# Mus musculus Thbd, Thrombomodulin

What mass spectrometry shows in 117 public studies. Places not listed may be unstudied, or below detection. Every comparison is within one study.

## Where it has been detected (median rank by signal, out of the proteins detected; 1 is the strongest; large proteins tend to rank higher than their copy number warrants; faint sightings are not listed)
- lung  rank 440 of 5400 (20 studies, middle half 320 to 760)
- tenocytes  rank 930 of 6200 (1 study)
- urine  rank 440 of 1300 (2 studies, 360 to 530)
- thoracic aorta  rank 1200 of 7900 (1 study)
- gonadal white adipose tissue  rank 530 of 1000 (1 study)
- bEnd.3 cells  rank 1200 of 5300 (2 studies, 920 to 1500)
- lung tumor  rank 1400 of 5500 (1 study)
- nucleus pulposus  rank 1300 of 4300 (1 study)
- liver-recruited macrophages  rank 1400 of 4600 (1 study)
- liver sinusoidal endothelial cells  rank 1700 of 6500 (1 study)
- cardiomyocytes  rank 1600 of 5500 (1 study)
- lymph node fibroblastic reticular cells  rank 1200 of 2800 (1 study)
- gonadal adipose tissue  rank 1900 of 6400 (1 study)
- circle of Willis  rank 1500 of 4000 (1 study)
- kidney glomerulus  rank 2300 of 8800 (1 study)
- calvarial osteoblasts  rank 1700 of 4800 (1 study)
- intestine  rank 2200 of 7800 (2 studies, 1600 to 2800)
- diaphragm  rank 1900 of 6100 (1 study)
- lung fibroblasts  rank 2200 of 7100 (1 study)
- C2C12 cells  rank 2300 of 7200 (1 study)
- stomach  rank 2400 of 7700 (3 studies, 2200 to 2900)
- visceral adipose tissue  rank 2600 of 8700 (1 study)
- sciatic nerve  rank 2300 of 6700 (4 studies, 1600 to 3100)
- 3T3-L1 adipocytes  rank 1600 of 3000 (1 study)
- cerebrospinal fluid  rank 1400 of 2200 (1 study)
- NIH-3T3 cells  rank 2200 of 5800 (4 studies, 1700 to 4400)
- aorta  rank 1900 of 4200 (2 studies, 1600 to 2200)
- subcutaneous white adipose tissue  rank 2400 of 6100 (3 studies, 910 to 2800)
- left ventricle  rank 2200 of 5100 (2 studies, 1900 to 2600)
- embryonic fibroblasts  rank 2600 of 6400 (6 studies, 600 to 4400)
- glomerulus  rank 2600 of 6300 (3 studies, 2300 to 2700)
- proximal colon  rank 2500 of 5900 (1 study)
- ileum  rank 2600 of 6100 (1 study)
- epididymal white adipose tissue  rank 2600 of 6200 (3 studies, 430 to 3400)
- KPK cells  rank 2100 of 3700 (1 study)
- heart left ventricle  rank 2500 of 5100 (1 study)
- heart  rank 2400 of 4700 (12 studies, middle half 2200 to 2900)
- paw skin  rank 3100 of 6900 (2 studies, 2400 to 3800)
- brown adipose tissue  rank 2900 of 6000 (3 studies, 2100 to 3200)
- distal colon  rank 2900 of 6000 (1 study)
- subcutaneous adipose tissue  rank 3600 of 8700 (1 study)
- gonadal white adipocytes  rank 3400 of 7600 (1 study)
- KP-1 cells  rank 2300 of 3600 (1 study)
- right ventricle  rank 2800 of 5000 (2 studies, 2600 to 3000)
- testis  rank 3900 of 9600 (2 studies, 3000 to 4800)
- skeletal muscle  rank 3600 of 7500 (2 studies, 2100 to 5100)
- left atrium  rank 3200 of 5500 (1 study)
- small intestine  rank 3400 of 6000 (2 studies, 3300 to 3400)
- right atrium  rank 3200 of 5500 (1 study)
- spleen  rank 3900 of 7800 (6 studies, 2800 to 5200)
- pericytes  rank 3200 of 5000 (1 study)
- embryo head  rank 3900 of 7400 (1 study)
- fibroblasts  rank 4100 of 7900 (1 study)
- ovary  rank 4100 of 7900 (1 study)
- dorsal root ganglion  rank 4300 of 8800 (2 studies, 3900 to 4800)
- small cell lung cancer cells  rank 3700 of 5700 (1 study)
- kidney  rank 4000 of 6700 (7 studies, 3200 to 5100)
- kidney tubules  rank 4100 of 6600 (1 study)
- brain  rank 5100 of 9900 (1 study)
- large intestine  rank 4400 of 7300 (1 study)
- glomeruli  rank 5100 of 9700 (1 study)
- liver  rank 5000 of 8600 (2 studies, 3000 to 7000)
- colon  rank 5300 of 9400 (2 studies, 4500 to 6000)
- pancreas  rank 4900 of 7400 (2 studies, 4500 to 5400)

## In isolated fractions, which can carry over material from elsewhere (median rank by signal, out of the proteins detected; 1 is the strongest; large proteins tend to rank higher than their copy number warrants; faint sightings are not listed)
- lung, nuclear extract  rank 210 of 7400 (1 study)
- small intestinal epithelial cells, membranes  rank 220 of 6400 (1 study)
- dermal microvascular endothelial cells, extracellular vesicles  rank 180 of 3300 (1 study)
- adipocytes, extracellular vesicles  rank 360 of 1800 (1 study)
- brain endothelial cells, extracellular vesicles  rank 850 of 4900 (1 study)
- small intestinal epithelial cells, cytosol  rank 880 of 4900 (1 study)
- lung, integral membranes  rank 650 of 2200 (1 study)

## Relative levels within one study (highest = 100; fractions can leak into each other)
- lung 100
- kidney 100, brain 97, liver 41
- lung 100, heart 8, gonadal adipose tissue 6, stomach 5, down to bone marrow 1

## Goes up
- 3T3-L1 adipocytes differentiated in culture; Lactobacillus reuteri lysate vs untreated, day 8 of differentiation: 2.5x (n=4)
- mouse brain endothelial bEnd.3 cells; 5 uM corticosterone (24 h) vs medium control: 1.7x (n=5)
- cytoplasmic fraction of bone marrow cells from INR leukemic mice co-cultured with bone marrow endothelial cells; Compound 27 Elovl1 inhibitor (5 days) vs vehicle: 2.2x (n=3)
- brain of C57BL/6J mice; 4 weeks vs 1 week of age: 2x (n=9)
- interscapular brown adipose tissue of mice; high-fat diet vs normal chow diet: 1.4x (n=4)
- brown adipose tissue of mice; Emc3 knockout vs floxed control: 1.7x (n=3)
- mouse embryonic fibroblasts and early iPSC colonies during reprogramming with Yamanaka factors; CYLD-deficient vs wild-type, day 3 of reprogramming: 2.4x (n=3)
- kidney of adult male C57BL/6 mice; sepsis-associated acute kidney injury vs sepsis without kidney injury, both 24 h after LPS: 1.5x (n=6)
- kidney of male mice; ischemia-reperfusion injury vs sham, both on control diet: 2.1x (n=3)
- isolated glomeruli of mice; anti-THSD7A IgG vs control IgG, in wild-type mice: 1.5x (n=7)
- Slc33a1 knockout KPK mouse lung cancer cells; Slc33a1 knockout with empty vector vs Slc33a1 cDNA add-back: 2.2x (n=3)
- liver of mice; CDAHFD vs regular chow: 1.6x (n=6)
- liver of male C57BL/6 mice; CCl4 vs olive oil control: 2.1x (n=3)
- sciatic nerve of C57BL/6J mice; 14-week-old vs 4-week-old females: 1.7x (n=3)
- spleen of C57BL/6J mice; 4 weeks vs 1 week of age: 1.6x (n=10)

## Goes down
- adipocyte-derived extracellular vesicles from epididymal white adipose tissue of male C57BL/6J mice, isolated by ultracentrifugation; obese vs lean mice, ultracentrifugation-isolated AdEVs: 4.2x (n=4)
- adipocyte-derived extracellular vesicles from epididymal white adipose tissue of male C57BL/6J mice, isolated by size-exclusion chromatography; obese vs lean mice, SEC-isolated AdEVs: 3.4x (n=4)
- mouse C2C12 myoblast cells; Psme3 siRNA vs control luciferase siRNA: 1.6x (n=2)
- decellularized extracellular matrix of colon from mice; DSS colitis day 80 vs healthy: 2.2x (n=5)
- mouse embryonic fibroblasts and early iPSC colonies during reprogramming with Yamanaka factors; day 3 vs day 0 of reprogramming, wild-type: 4.2x (n=3)
- mouse embryonic fibroblasts and early iPSC colonies during reprogramming with Yamanaka factors; day 3 vs day 0 of reprogramming, CYLD-deficient: 3.1x (n=3)
- medium conditioned for 24 h by gonadal white adipose tissue adipocytes from high-fat-diet-fed mice; medium from Atg7 knockout adipocytes vs medium from wild type adipocytes, both on high-fat diet: 2.3x (n=4)
- hearts of adult C57BL/6J mice; Alpk3 W1538X mutant (control AAV9) vs wild type: 1.5x (n=5)
- intestinal epithelial cells isolated from the colon of mice; wild-type Citrobacter rodentium infection vs uninfected: 1.9x (n=2)
- liver of male C57BL/6 mice; NPLC0393 vs no NPLC0393, both with CCl4: 1.9x (n=3)
- lung of adult male C57BL/6 mice; LPS vs saline control: 1.7x (n=3)
- lung of adult male C57BL/6 mice; LPS plus insulin vs saline control: 1.5x (n=3)
- lung tissue of adult male ICR mice; LPS-induced acute lung injury vs saline control: 2x (n=3)
- lung tissue of mice; bleomycin-induced fibrosis at day 28 vs healthy day 0: 1.7x (n=4)
- lung tissue of mice; bleomycin vs saline, in Vcan heterozygous mice: 2.7x (n=3)
- lung of adult C57BL/6J mice; bleomycin (21 days) vs PBS, in wild type: 1.4x (n=3)
- quiescent primary lung fibroblasts from mice, grown to confluence in culture; 32 °C vs 37 °C, both in 350 mOsm/l medium: 1.7x (n=2)
- primary hepatocytes isolated from liver of adult male C57BL/6NTac mice and 2D-cultured vs liver of adult male C57BL/6NTac mice; 24 h 2D culture of primary hepatocytes vs whole liver: quantified only in Liver (n=8)
- subcutaneous white adipose tissue of adult male C57BL/6 mice; high-fat diet vs control diet: 2.3x (n=6)
- subcutaneous white adipose tissue of adult male C57BL/6 mice; high-fat diet in low responders vs control diet: 1.9x (n=5)
- subcutaneous white adipose tissue of male C57BL/6J mice; cold (5 °C) vs thermoneutral (30 °C), 3 weeks: 1.6x (n=5)
- 24 h urine collections from adult LRP2(fl/fl);apoE-Cre mice; proximal tubule megalin deletion vs Cre-negative control, before cardiac arrest and CPR: 2.5x (n=2)
- visceral white adipose tissue of adult male C57BL/6 mice; high-fat diet vs control diet: 7.2x (n=6)
- visceral white adipose tissue of adult male C57BL/6 mice; high-fat diet in low responders vs control diet: 3.5x (n=6)

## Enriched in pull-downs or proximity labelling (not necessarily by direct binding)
- streptavidin pull-downs of V5-FZD4-BioID from mouse bEnd.3 brain endothelial cells vs streptavidin pull-downs of GFP-BioID from mouse bEnd.3 brain endothelial cells; FZD4-BioID pull-down vs GFP-BioID pull-down: 34x (n=2)

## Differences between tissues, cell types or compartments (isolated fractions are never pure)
- heart tissue of mice; left atrium vs left ventricle: 1.8x higher (n=3)
- Mus musculus; liver vs brain: 2.4x lower (n=2)
- Mus musculus; lung vs kidney: quantified only in lung (n=3)
- Mus musculus nuclear extract; lung vs liver, ZT7: 290x higher (n=3)
- Mus musculus nuclear extract; lung vs liver, ZT10: 200x higher (n=3)

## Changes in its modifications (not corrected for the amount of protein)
- K555 ubiquitination (K-GG remnant) (P15306): epididymal white adipose tissue of male C57BL/6J mice; high-fat diet-induced obesity vs lean chow diet: 4.5x lower (n=3)
- S559 phosphorylation (P15306): quiescent primary lung fibroblasts from mice, grown to confluence in culture; 450 mOsm/l medium vs 350 mOsm/l control, both at 37 °C: 1.3x lower (n=2)
- S559 phosphorylation (P15306): quiescent primary lung fibroblasts from mice, grown to confluence in culture; 32 °C vs 37 °C, both in 350 mOsm/l medium: 1.9x lower (n=2)